## Chromosome 11 open reading frame 68 (C11orf68) in Equus caballus

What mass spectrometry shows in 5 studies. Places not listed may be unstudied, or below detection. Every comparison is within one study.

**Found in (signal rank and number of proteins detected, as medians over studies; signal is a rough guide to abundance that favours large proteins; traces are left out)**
* left ventricle  rank 1300 of 2700 (1 study)
* right atrium  rank 1500 of 3000 (1 study)
* left atrium  rank 1500 of 3100 (1 study)
* common digital extensor tendon  rank 1700 of 3800 (1 study)
* endometrium  rank 1300 of 2000 (1 study)
* myofibroblasts  rank 1700 of 3200 (1 study)
* articular cartilage  rank 1600 of 3000 (1 study)
* superficial digital flexor tendon  rank 2200 of 4600 (1 study)
* deep digital flexor tendon  rank 2300 of 3900 (1 study)